**STX10 – Syntaxin 10 in Chlorocebus sabaeus**

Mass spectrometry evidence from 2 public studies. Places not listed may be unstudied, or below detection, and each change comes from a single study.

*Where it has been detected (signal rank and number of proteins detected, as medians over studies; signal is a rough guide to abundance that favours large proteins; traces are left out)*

Vero E6 cells  #2500 of 4000 (1 study)
Vero E6 cells (Chlorocebus sabaeus with Severe acute respiratory syndrome coronavirus 2)  #2900 of 4300 (1 study)
COS-7 cells  #5200 of 7900 (1 study)